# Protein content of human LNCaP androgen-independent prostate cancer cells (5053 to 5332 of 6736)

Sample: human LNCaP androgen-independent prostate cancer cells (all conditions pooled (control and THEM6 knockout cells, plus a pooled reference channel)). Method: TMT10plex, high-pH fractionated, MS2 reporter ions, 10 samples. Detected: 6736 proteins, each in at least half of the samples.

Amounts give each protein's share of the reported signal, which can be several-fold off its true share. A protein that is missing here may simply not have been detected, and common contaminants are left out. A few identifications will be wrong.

| rank | gene name | description | share (ppm) |
| --- | --- | --- | --- |
| 5053 | SEMA4B | Semaphorin-4B | 8.8 |
| 5054 | WWP2 | NEDD4-like E3 ubiquitin-protein ligase WWP2 | 8.8 |
| 5055 | TTC39C | Tetratricopeptide repeat protein 39C | 8.8 |
| 5056 | PLEKHA1 | Pleckstrin homology domain-containing family A member 1 | 8.8 |
| 5057 | TXNDC15 | Thioredoxin domain-containing protein 15 | 8.8 |
| 5058 | THADA | tRNA (32-2'-O)-methyltransferase regulator THADA | 8.8 |
| 5059 | PIP4P1 | Type 1 phosphatidylinositol 4,5-bisphosphate 4-phosphatase | 8.8 |
| 5060 | SLBP | Histone RNA hairpin-binding protein | 8.8 |
| 5061 | PGM5 | Phosphoglucomutase-like protein 5 | 8.7 |
| 5062 | MT-ND5 | NADH-ubiquinone oxidoreductase chain 5 | 8.7 |
| 5063 | HPRT1 | Hypoxanthine-guanine phosphoribosyltransferase | 8.7 |
| 5064 | SLC39A10 | Zinc transporter ZIP10 | 8.7 |
| 5065 | PIGG | GPI ethanolamine phosphate transferase 2, catalytic subunit | 8.7 |
| 5066 | GNG7 | Guanine nucleotide-binding protein G(I)/G(S)/G(O) subunit gamma-7 | 8.7 |
| 5067 | GRK6 | G protein-coupled receptor kinase 6 | 8.7 |
| 5068 | ATP5MK | ATP synthase F(0) complex subunit k, mitochondrial | 8.7 |
| 5069 | BCKDHB | 2-oxoisovalerate dehydrogenase subunit beta, mitochondrial | 8.7 |
| 5070 | CDS2 | Phosphatidate cytidylyltransferase 2 | 8.7 |
| 5071 | ATF3 | Cyclic AMP-dependent transcription factor ATF-3 | 8.7 |
| 5072 | MGAT1 | Alpha-1,3-mannosyl-glycoprotein 2-beta-N-acetylglucosaminyltransferase | 8.7 |
| 5073 | SGO2 | Shugoshin 2 | 8.7 |
| 5074 | ATP11C | Phospholipid-transporting ATPase IG | 8.7 |
| 5075 | CWF19L2 | CWF19-like protein 2 | 8.7 |
| 5076 | DPY19L1 | Protein C-mannosyl-transferase DPY19L1 | 8.7 |
| 5077 | SELENOI | Ethanolaminephosphotransferase 1 | 8.7 |
| 5078 | TMEM186 | Transmembrane protein 186 | 8.6 |
| 5079 | ARID4A | AT-rich interactive domain-containing protein 4A | 8.6 |
| 5080 | LYSMD2 | LysM and putative peptidoglycan-binding domain-containing protein 2 | 8.6 |
| 5081 | ARID1B | AT-rich interactive domain-containing protein 1B | 8.6 |
| 5082 | SLC7A5 | Large neutral amino acids transporter small subunit 1 | 8.6 |
| 5083 | DHRS13 | Dehydrogenase/reductase SDR family member 13 | 8.6 |
| 5084 | PSMB10 | Proteasome subunit beta type-10 | 8.6 |
| 5085 | RNPS1 | RNA-binding protein with serine-rich domain 1 | 8.6 |
| 5086 | SETD7 | Histone-lysine N-methyltransferase SETD7 | 8.6 |
| 5087 | COIL | Coilin | 8.6 |
| 5088 | IFT52 | Intraflagellar transport protein 52 homolog | 8.6 |
| 5089 | CLMN | Calmin | 8.6 |
| 5090 | MYO1E | Unconventional myosin-Ie | 8.6 |
| 5091 | SP3 | Transcription factor Sp3 | 8.6 |
| 5092 | TRIM36 | E3 ubiquitin-protein ligase TRIM36 | 8.6 |
| 5093 | TRIM65 | E3 ubiquitin-protein ligase TRIM65 | 8.5 |
| 5094 | PPIP5K1 | Inositol hexakisphosphate and diphosphoinositol-pentakisphosphate kinase 1 | 8.5 |
| 5095 | LDAF1 | Lipid droplet assembly factor 1 | 8.5 |
| 5096 | SMG5 | Nonsense-mediated mRNA decay factor SMG5 | 8.5 |
| 5097 | RILP | Rab-interacting lysosomal protein | 8.5 |
| 5098 | MGAT2 | Alpha-1,6-mannosyl-glycoprotein 2-beta-N-acetylglucosaminyltransferase | 8.5 |
| 5099 | MAP2K5 | Dual specificity mitogen-activated protein kinase kinase 5 | 8.5 |
| 5100 | WDR76 | WD repeat-containing protein 76 | 8.5 |
| 5101 | TMSB10/TMSB4X/TMSB4Y | Thymosin beta-10 | 8.5 |
| 5102 | IFRD2 | Interferon-related developmental regulator 2 | 8.4 |
| 5103 | SDK1 | Protein sidekick-1 | 8.4 |
| 5104 | TRMT112 | Multifunctional methyltransferase subunit TRM112-like protein | 8.4 |
| 5105 | ARHGAP8 | Rho GTPase-activating protein 8 | 8.4 |
| 5106 | TTC17 | Tetratricopeptide repeat protein 17 | 8.4 |
| 5107 | GALNT11 | Polypeptide N-acetylgalactosaminyltransferase 11 | 8.4 |
| 5108 | TIMM23/TIMM23B | Mitochondrial import inner membrane translocase subunit Tim23 | 8.4 |
| 5109 | MED18 | Mediator of RNA polymerase II transcription subunit 18 | 8.4 |
| 5110 | HEATR6 | HEAT repeat-containing protein 6 | 8.4 |
| 5111 | SERINC1 | Serine incorporator 1 | 8.4 |
| 5112 | CEBPG | CCAAT/enhancer-binding protein gamma | 8.4 |
| 5113 | DAZAP1 | DAZ-associated protein 1 | 8.4 |
| 5114 | MED6 | Mediator of RNA polymerase II transcription subunit 6 | 8.4 |
| 5115 | PLA2G6 | 85/88 kDa calcium-independent phospholipase A2 | 8.3 |
| 5116 | C19orf47 | Uncharacterized protein C19orf47 | 8.3 |
| 5117 | SLC38A10 | Solute carrier family 38 member 10 | 8.3 |
| 5118 | POLRMT | DNA-directed RNA polymerase, mitochondrial | 8.3 |
| 5119 | GPATCH8 | G patch domain-containing protein 8 | 8.3 |
| 5120 | SSBP3 | Single-stranded DNA-binding protein 3 | 8.3 |
| 5121 | MRPL50 | Large ribosomal subunit protein mL50 | 8.3 |
| 5122 | DNAJC17 | DnaJ homolog subfamily C member 17 | 8.3 |
| 5123 | HIF1AN | Hypoxia-inducible factor 1-alpha inhibitor | 8.3 |
| 5124 | SCAMP2 | Secretory carrier-associated membrane protein 2 | 8.3 |
| 5125 | PRPF38A | Pre-mRNA-splicing factor 38A | 8.3 |
| 5126 | ENO3 | Beta-enolase | 8.3 |
| 5127 | CEPT1 | Choline/ethanolaminephosphotransferase 1 | 8.3 |
| 5128 | PLCD3 | 1-phosphatidylinositol 4,5-bisphosphate phosphodiesterase delta-3 | 8.2 |
| 5129 | RABEP2 | Rab GTPase-binding effector protein 2 | 8.2 |
| 5130 | MRFAP1 | MORF4 family-associated protein 1 | 8.2 |
| 5131 | SKA3 | Spindle and kinetochore-associated protein 3 | 8.2 |
| 5132 | ADAM9 | Disintegrin and metalloproteinase domain-containing protein 9 | 8.2 |
| 5133 | PARD6B | Partitioning defective 6 homolog beta | 8.2 |
| 5134 | TMEM11 | Transmembrane protein 11, mitochondrial | 8.2 |
| 5135 | SNAPC5 | snRNA-activating protein complex subunit 5 | 8.2 |
| 5136 | MGST2 | Microsomal glutathione S-transferase 2 | 8.2 |
| 5137 | ASXL1 | Polycomb group protein ASXL1 | 8.2 |
| 5138 | CDC16 | Cell division cycle protein 16 homolog | 8.1 |
| 5139 | PTDSS1 | Phosphatidylserine synthase 1 | 8.1 |
| 5140 | DNAL1 | Dynein axonemal light chain 1 | 8.1 |
| 5141 | KIF1B | Kinesin-like protein KIF1B | 8.1 |
| 5142 | HLA-C/HLA-B | HLA class I histocompatibility antigen, C alpha chain | 8.1 |
| 5143 | COX20 | Cytochrome c oxidase assembly protein COX20, mitochondrial | 8.1 |
| 5144 | OSGEPL1 | tRNA N6-adenosine threonylcarbamoyltransferase, mitochondrial | 8.1 |
| 5145 | PHF20L1 | PHD finger protein 20-like protein 1 | 8.1 |
| 5146 | THG1L | Probable tRNA(His) guanylyltransferase | 8.1 |
| 5147 | FDFT1 | Squalene synthase | 8.1 |
| 5148 | RIMOC1 | RAB7A-interacting MON1-CCZ1 complex subunit 1 | 8.1 |
| 5149 | TLK1 | Serine/threonine-protein kinase tousled-like 1 | 8.1 |
| 5150 | SLC39A3 | Zinc transporter ZIP3 | 8.1 |
| 5151 | NFAT5 | Nuclear factor of activated T-cells 5 | 8.1 |
| 5152 | TRIM16 | Tripartite motif-containing protein 16 | 8.1 |
| 5153 | SOWAHC | Ankyrin repeat domain-containing protein SOWAHC | 8.1 |
| 5154 | APC | Adenomatous polyposis coli protein | 8.1 |
| 5155 | CAMKK1 | Calcium/calmodulin-dependent protein kinase kinase 1 | 8 |
| 5156 | ATXN3 | Ataxin-3 | 8 |
| 5157 | ERCC1 | DNA excision repair protein ERCC-1 | 8 |
| 5158 | BBS9 | Protein PTHB1 | 8 |
| 5159 | ITGA3 | Integrin alpha-3 | 8 |
| 5160 | KIF13A | Kinesin-like protein KIF13A | 8 |
| 5161 | ZZZ3 | ZZ-type zinc finger-containing protein 3 | 8 |
| 5162 | CFAP36 | Cilia- and flagella-associated protein 36 | 8 |
| 5163 | PACS2 | Phosphofurin acidic cluster sorting protein 2 | 8 |
| 5164 | NKAP/NKAPL | NF-kappa-B-activating protein | 8 |
| 5165 | MBIP | MAP3K12-binding inhibitory protein 1 | 8 |
| 5166 | ABHD6 | Monoacylglycerol lipase ABHD6 | 8 |
| 5167 | KRTCAP2 | Dolichyl-diphosphooligosaccharide--protein glycosyltransferase subunit KCP2 | 8 |
| 5168 | CHCHD4 | Mitochondrial intermembrane space import and assembly protein 40 | 7.9 |
| 5169 | MTUS2 | Microtubule-associated tumor suppressor candidate 2 | 7.9 |
| 5170 | FIGNL1 | Fidgetin-like protein 1 | 7.9 |
| 5171 | MED4 | Mediator of RNA polymerase II transcription subunit 4 | 7.9 |
| 5172 | C2orf69 | Mitochondrial protein C2orf69 | 7.9 |
| 5173 | DCUN1D4 | DCN1-like protein 4 | 7.9 |
| 5174 | VMAC | Vimentin-type intermediate filament-associated coiled-coil protein | 7.9 |
| 5175 | EAPP | E2F-associated phosphoprotein | 7.9 |
| 5176 | POF1B | Protein POF1B | 7.9 |
| 5177 | N4BP2 | NEDD4-binding protein 2 | 7.9 |
| 5178 | XXYLT1 | Xyloside xylosyltransferase 1 | 7.9 |
| 5179 | CARD19 | Caspase recruitment domain-containing protein 19 | 7.9 |
| 5180 | CDAN1 | Codanin-1 | 7.9 |
| 5181 | GPR108 | Protein GPR108 | 7.9 |
| 5182 | CEP57 | Centrosomal protein of 57 kDa | 7.9 |
| 5183 | ARHGAP32 | Rho GTPase-activating protein 32 | 7.8 |
| 5184 | FANCA | Fanconi anemia group A protein | 7.8 |
| 5185 | AP4E1 | AP-4 complex subunit epsilon-1 | 7.8 |
| 5186 | NR2F6 | Nuclear receptor subfamily 2 group F member 6 | 7.8 |
| 5187 | TRAFD1 | TRAF-type zinc finger domain-containing protein 1 | 7.8 |
| 5188 | GNAI2 | Guanine nucleotide-binding protein G(i) subunit alpha-2 | 7.8 |
| 5189 | MFAP3/MFAP3L | Microfibril-associated glycoprotein 3 | 7.8 |
| 5190 | ACOT11 | Acyl-coenzyme A thioesterase 11 | 7.8 |
| 5191 | SMYD4 | Protein-lysine N-methyltransferase SMYD4 | 7.8 |
| 5192 | POLR1F | DNA-directed RNA polymerase I subunit RPA43 | 7.8 |
| 5193 | GPRC5C | G-protein coupled receptor family C group 5 member C | 7.8 |
| 5194 | KANSL1 | KAT8 regulatory NSL complex subunit 1 | 7.8 |
| 5195 | OVCA2 | Esterase OVCA2 | 7.8 |
| 5196 | ARAP1 | Arf-GAP with Rho-GAP domain, ANK repeat and PH domain-containing protein 1 | 7.8 |
| 5197 | LRRC14 | Leucine-rich repeat-containing protein 14 | 7.8 |
| 5198 | KLHDC2 | Kelch domain-containing protein 2 | 7.7 |
| 5199 | RFX1 | MHC class II regulatory factor RFX1 | 7.7 |
| 5200 | RPA3 | Replication protein A 14 kDa subunit | 7.7 |
| 5201 | MED15 | Mediator of RNA polymerase II transcription subunit 15 | 7.7 |
| 5202 | ZHX1 | Zinc fingers and homeoboxes protein 1 | 7.7 |
| 5203 | TBCK | TBC domain-containing protein kinase-like protein | 7.7 |
| 5204 | CTSC | Dipeptidyl peptidase 1 | 7.7 |
| 5205 | TRMT11 | tRNA (guanine(10)-N(2))-methyltransferase TRMT11 | 7.7 |
| 5206 | TAPT1 | Transmembrane anterior posterior transformation protein 1 homolog | 7.7 |
| 5207 | PNISR | Arginine/serine-rich protein PNISR | 7.7 |
| 5208 | WASHC3 | WASH complex subunit 3 | 7.7 |
| 5209 | TRNAU1AP | tRNA selenocysteine 1-associated protein 1 | 7.7 |
| 5210 | PSRC1 | Proline/serine-rich coiled-coil protein 1 | 7.7 |
| 5211 | CABLES1 | CDK5 and ABL1 enzyme substrate 1 | 7.7 |
| 5212 | ADGRE5 | Adhesion G protein-coupled receptor E5 | 7.7 |
| 5213 | FAM76B | Protein FAM76B | 7.7 |
| 5214 | DPM3 | Dolichol-phosphate mannosyltransferase subunit 3 | 7.7 |
| 5215 | TPPP | Tubulin polymerization-promoting protein | 7.7 |
| 5216 | RPLP1 | Large ribosomal subunit protein P1 | 7.6 |
| 5217 | DGCR8 | Microprocessor complex subunit DGCR8 | 7.6 |
| 5218 | PSMG3 | Proteasome assembly chaperone 3 | 7.6 |
| 5219 | MTM1 | Myotubularin | 7.6 |
| 5220 | MRPS10 | Small ribosomal subunit protein uS10m | 7.6 |
| 5221 | ADGRL1 | Adhesion G protein-coupled receptor L1 | 7.6 |
| 5222 | MTFR2 | Mitochondrial fission regulator 2 | 7.6 |
| 5223 | FNDC10 | Fibronectin type III domain-containing protein 10 | 7.6 |
| 5224 | UBL5 | Ubiquitin-like protein 5 | 7.6 |
| 5225 | SRSF8 | Serine/arginine-rich splicing factor 8 | 7.6 |
| 5226 | CNPY4 | Protein canopy homolog 4 | 7.6 |
| 5227 | TNFRSF10B | Tumor necrosis factor receptor superfamily member 10B | 7.6 |
| 5228 | ZNF14/ZNF878/ZNF699 | Zinc finger protein 14 | 7.6 |
| 5229 | UBL7 | Ubiquitin-like protein 7 | 7.6 |
| 5230 | THAP12 | 52 kDa repressor of the inhibitor of the protein kinase | 7.5 |
| 5231 | RNF113A | E3 ubiquitin-protein ligase RNF113A | 7.5 |
| 5232 | SLC6A11 | Sodium- and chloride-dependent GABA transporter 3 | 7.5 |
| 5233 | POLD2 | DNA polymerase delta subunit 2 | 7.5 |
| 5234 | RASA2 | Ras GTPase-activating protein 2 | 7.5 |
| 5235 | LANCL2 | LanC-like protein 2 | 7.5 |
| 5236 | TDG | G/T mismatch-specific thymine DNA glycosylase | 7.5 |
| 5237 | WDR81 | WD repeat-containing protein 81 | 7.5 |
| 5238 | MBD4 | Methyl-CpG-binding domain protein 4 | 7.5 |
| 5239 | TUBGCP4 | Gamma-tubulin complex component 4 | 7.5 |
| 5240 | GINS1 | DNA replication complex GINS protein PSF1 | 7.5 |
| 5241 | CMPK2 | UMP-CMP kinase 2, mitochondrial | 7.5 |
| 5242 | MMP15 | Matrix metalloproteinase-15 | 7.5 |
| 5243 | TSPAN15 | Tetraspanin-15 | 7.5 |
| 5244 | AKAP17A | A-kinase anchor protein 17A | 7.5 |
| 5245 | MCL1 | Induced myeloid leukemia cell differentiation protein Mcl-1 | 7.5 |
| 5246 | LTBP4 | Latent-transforming growth factor beta-binding protein 4 | 7.4 |
| 5247 | FPGT | Fucose-1-phosphate guanylyltransferase | 7.4 |
| 5248 | YIPF3 | Protein YIPF3 | 7.4 |
| 5249 | TFAP2C | Transcription factor AP-2 gamma | 7.4 |
| 5250 | RALBP1 | RalA-binding protein 1 | 7.4 |
| 5251 | STRN | Striatin | 7.4 |
| 5252 | ATG2B | Autophagy-related protein 2 homolog B | 7.4 |
| 5253 | KAT5 | Histone acetyltransferase KAT5 | 7.4 |
| 5254 | ZNF346 | Zinc finger protein 346 | 7.4 |
| 5255 | ZNF507 | Zinc finger protein 507 | 7.4 |
| 5256 | RPE | Ribulose-phosphate 3-epimerase | 7.4 |
| 5257 | HSD3B7 | 3 beta-hydroxysteroid dehydrogenase type 7 | 7.4 |
| 5258 | BCR | Breakpoint cluster region protein | 7.4 |
| 5259 | PDZD8 | PDZ domain-containing protein 8 | 7.4 |
| 5260 | GCAT | 2-amino-3-ketobutyrate coenzyme A ligase, mitochondrial | 7.4 |
| 5261 | BRD1 | Bromodomain-containing protein 1 | 7.3 |
| 5262 | ACP2 | Lysosomal acid phosphatase | 7.3 |
| 5263 | UBP1 | Upstream-binding protein 1 | 7.3 |
| 5264 | NAA20 | N-alpha-acetyltransferase 20 | 7.3 |
| 5265 | HSP90AA5P | Putative heat shock protein HSP 90-alpha A5 | 7.3 |
| 5266 | KDM1B | Lysine-specific histone demethylase 2 | 7.3 |
| 5267 | NDST1 | Bifunctional heparan sulfate N-deacetylase/N-sulfotransferase 1 | 7.3 |
| 5268 | ANAPC4 | Anaphase-promoting complex subunit 4 | 7.3 |
| 5269 | ZNF195 | Zinc finger protein 195 | 7.3 |
| 5270 | AFAP1L2 | Actin filament-associated protein 1-like 2 | 7.3 |
| 5271 | HRAS | GTPase HRas | 7.3 |
| 5272 | TRMT13 | tRNA:m(4)X modification enzyme TRM13 homolog | 7.3 |
| 5273 | SPIDR | DNA repair-scaffolding protein | 7.3 |
| 5274 | ACTR6 | Actin-related protein 6 | 7.2 |
| 5275 | TRIM23/ARL4C/ARL4A | E3 ubiquitin-protein ligase TRIM23 | 7.2 |
| 5276 | YRDC | Threonylcarbamoyl-AMP synthase | 7.2 |
| 5277 | SLC31A1 | High affinity copper uptake protein 1 | 7.2 |
| 5278 | ANKS1A | Ankyrin repeat and SAM domain-containing protein 1A | 7.2 |
| 5279 | RHOB | Rho-related GTP-binding protein RhoB | 7.2 |
| 5280 | BNIP1 | Vesicle transport protein SEC20 | 7.2 |
| 5281 | SLC7A6OS | Probable RNA polymerase II nuclear localization protein SLC7A6OS | 7.2 |
| 5282 | KRAS | GTPase KRas | 7.2 |
| 5283 | BTBD8 | BTB/POZ domain-containing protein 8 | 7.2 |
| 5284 | NR2F2/NR2F1 | COUP transcription factor 2 | 7.2 |
| 5285 | RSRC2 | Arginine/serine-rich coiled-coil protein 2 | 7.2 |
| 5286 | DHX35 | Probable ATP-dependent RNA helicase DHX35 | 7.1 |
| 5287 | CLCN6 | H(+)/Cl(-) exchange transporter 6 | 7.1 |
| 5288 | PCNX3 | Pecanex-like protein 3 | 7.1 |
| 5289 | SPRYD7 | SPRY domain-containing protein 7 | 7.1 |
| 5290 | WDR45B | WD repeat domain phosphoinositide-interacting protein 3 | 7.1 |
| 5291 | VPS41 | Vacuolar protein sorting-associated protein 41 homolog | 7.1 |
| 5292 | LRRC20 | Leucine-rich repeat-containing protein 20 | 7.1 |
| 5293 | ZFYVE9 | Zinc finger FYVE domain-containing protein 9 | 7.1 |
| 5294 | GPAM | Glycerol-3-phosphate acyltransferase 1, mitochondrial | 7 |
| 5295 | SLC25A32 | Solute carrier family 25 member 32 | 7 |
| 5296 | PASK | PAS domain-containing serine/threonine-protein kinase | 7 |
| 5297 | RAF1 | RAF proto-oncogene serine/threonine-protein kinase | 7 |
| 5298 | FAM241B | Protein FAM241B | 7 |
| 5299 | JUNB | Transcription factor JunB | 7 |
| 5300 | IDNK | Probable gluconokinase | 7 |
| 5301 | KIF14 | Kinesin-like protein KIF14 | 7 |
| 5302 | KIF20B | Kinesin-like protein KIF20B | 7 |
| 5303 | C3orf33 | Protein C3orf33 | 7 |
| 5304 | C18orf32 | UPF0729 protein C18orf32 | 7 |
| 5305 | FKBP11 | Peptidyl-prolyl cis-trans isomerase FKBP11 | 7 |
| 5306 | MROH1 | Maestro heat-like repeat-containing protein family member 1 | 7 |
| 5307 | PAPOLG | Poly(A) polymerase gamma | 7 |
| 5308 | ZNF644 | Zinc finger protein 644 | 7 |
| 5309 | ZFAND1 | AN1-type zinc finger protein 1 | 7 |
| 5310 | ARIH2 | E3 ubiquitin-protein ligase ARIH2 | 7 |
| 5311 | ATN1 | Atrophin-1 | 7 |
| 5312 | FAM110A | Protein FAM110A | 6.9 |
| 5313 | BLTP2 | Bridge-like lipid transfer protein family member 2 | 6.9 |
| 5314 | DTNBP1 | Dysbindin | 6.9 |
| 5315 | ZNF217 | Zinc finger protein 217 | 6.9 |
| 5316 | SDF2 | Stromal cell-derived factor 2 | 6.9 |
| 5317 | WDR20 | WD repeat-containing protein 20 | 6.9 |
| 5318 | RAB22A | Ras-related protein Rab-22A | 6.9 |
| 5319 | DNAJC12 | DnaJ homolog subfamily C member 12 | 6.9 |
| 5320 | HSPA1L | Heat shock 70 kDa protein 1-like | 6.9 |
| 5321 | TBC1D20 | TBC1 domain family member 20 | 6.9 |
| 5322 | PTCD1 | Pentatricopeptide repeat-containing protein 1, mitochondrial | 6.9 |
| 5323 | DHRS11 | Dehydrogenase/reductase SDR family member 11 | 6.9 |
| 5324 | TP53I11 | Tumor protein p53-inducible protein 11 | 6.9 |
| 5325 | TRADD | Tumor necrosis factor receptor type 1-associated DEATH domain protein | 6.9 |
| 5326 | GIT2 | ARF GTPase-activating protein GIT2 | 6.9 |
| 5327 | RAB33B/RAB33A | Ras-related protein Rab-33B | 6.9 |
| 5328 | TLE1 | Transducin-like enhancer protein 1 | 6.9 |
| 5329 | TLCD1 | TLC domain-containing protein 1 | 6.9 |
| 5330 | RAD51AP1 | RAD51-associated protein 1 | 6.9 |
| 5331 | SASS6 | Spindle assembly abnormal protein 6 homolog | 6.8 |
| 5332 | SDHC | Succinate dehydrogenase cytochrome b560 subunit, mitochondrial | 6.8 |